**Serum sphingolipid changes in mice with chronic Toxoplasma gondii infection**

Male C57BL/6 mice infected with Toxoplasma gondii Me49 cysts develop chronic inflammation and cachexia, with muscle wasting and disturbed systemic metabolism. Fasting serum taken seven weeks after infection was compared with that of uninfected mice using targeted LC-MS/MS of sphingolipids. Dihydroceramides, which carry a saturated sphinganine backbone, are intermediates of de novo ceramide synthesis.

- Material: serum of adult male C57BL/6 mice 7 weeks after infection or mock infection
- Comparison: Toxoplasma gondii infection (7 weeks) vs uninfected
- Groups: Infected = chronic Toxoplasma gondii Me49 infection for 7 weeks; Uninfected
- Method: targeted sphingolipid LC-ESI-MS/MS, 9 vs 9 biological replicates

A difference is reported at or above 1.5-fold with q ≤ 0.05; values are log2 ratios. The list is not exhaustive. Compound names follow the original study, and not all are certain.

Of 34 compounds tested, 2 were higher and 6 lower in “Infected” than in “Uninfected”.

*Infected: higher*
- HexCer 18:1;O2/16:0: +0.8, 9/9 agree, q=0.002
- Cer 18:1;O2/18:0: +0.7, 9/9 agree, q=0.03

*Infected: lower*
- HexCer 18:1;O2/22:1: -0.9, 9/9 agree, q=0.03
- Cer 18:1;O2/22:1: -0.9, 9/9 agree, q=0.03
- Cer 18:0;O2/22:0: -0.8, 7/9 agree, q=0.03
- Cer 18:0;O2/24:1: -0.8, 8/9 agree, q=0.03
- Cer 18:0;O2/24:0: -0.7, 7/9 agree, q=0.03
- HexCer 18:1;O2/22:0: -0.6, 8/9 agree, q=0.01

Several dihydroceramides with 22 and 24-carbon acyl chains are lower in infected serum, along with some very-long-chain ceramide and hexosylceramide species, which points to altered de novo synthesis or altered lipoprotein export. In contrast, C16 hexosylceramide and C18 ceramide rise. Infection-driven changes in liver output and lipoproteins may contribute to these serum shifts.